== Rattus norvegicus Avil, Advillin ==

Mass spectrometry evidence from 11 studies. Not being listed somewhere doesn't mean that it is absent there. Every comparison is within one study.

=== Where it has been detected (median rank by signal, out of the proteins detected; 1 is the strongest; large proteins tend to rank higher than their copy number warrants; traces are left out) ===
- trigeminal ganglion [rank 250 of 4800 (1 study)]
- spinal cord [rank 1100 of 5500 (4 studies, 800 to 1300)]
- bronchoalveolar lavage fluid [rank 760 of 1100 (1 study)]
- lung [rank 2800 of 7600 (2 studies, 2600 to 3100)]
- cardiomyocytes [rank 3000 of 5500 (1 study)]
- heart [rank 4500 of 6700 (1 study)]

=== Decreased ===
- cerebral arteries of spontaneously hypertensive rats vs cerebral arteries of Wistar Kyoto rats; spontaneously hypertensive vs normotensive Wistar Kyoto rats at 30 weeks: 1.8-fold (n=4)